Title: SAOUHSC_00688 (Cytokinin riboside 5'-monophosphate phosphoribohydrolase), Staphylococcus aureus

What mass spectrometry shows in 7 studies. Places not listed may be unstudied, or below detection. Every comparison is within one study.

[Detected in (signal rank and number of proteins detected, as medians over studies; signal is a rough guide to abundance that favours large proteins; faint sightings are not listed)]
  cultured cells  rank 730 of 1500 (6 studies, 330 to 1000)

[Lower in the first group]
  monensin-resistant mutant 2 vs susceptible parent strain [Staphylococcus aureus USA300 JE2 strains grown in Mueller-Hinton broth]: 1.9x (n=2)
  monensin-resistant mutant 4 vs susceptible parent strain [Staphylococcus aureus USA300 JE2 strains grown in Mueller-Hinton broth]: 1.8x (n=2)